# Mycobacterium tuberculosis accD6, Biotin-dependent acetyl-/propionyl-coenzyme A carboxylase beta6 subunit [P9WQH5]

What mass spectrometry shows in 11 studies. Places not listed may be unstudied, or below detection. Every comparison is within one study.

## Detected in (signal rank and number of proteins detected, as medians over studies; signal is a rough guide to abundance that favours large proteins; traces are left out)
cultured cells [rank 340 of 2000 (11 studies, middle half 260 to 420)]

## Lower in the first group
Mycobacterium tuberculosis H37Rv cultures in Sauton's medium | zinc-limited vs zinc-replete medium | 3.8x (n=3)
Mycobacterium tuberculosis H37Ra cells grown in 7H9 medium with OADC | corramycin (0.125x MIC, 5 d) vs DMSO | 2.1x (n=4)
cell lysate of Mycobacterium tuberculosis clinical isolate S169 cultures | acid stress pH 4.5 vs pH 6.5 | 3x (n=3)
cell pellets of Mycobacterium tuberculosis cultures | streptomycin and telaprevir vs streptomycin alone | 1.5x (n=3)
culture supernatant of Mycobacterium tuberculosis | streptomycin and telaprevir vs streptomycin alone | 2.2x (n=3)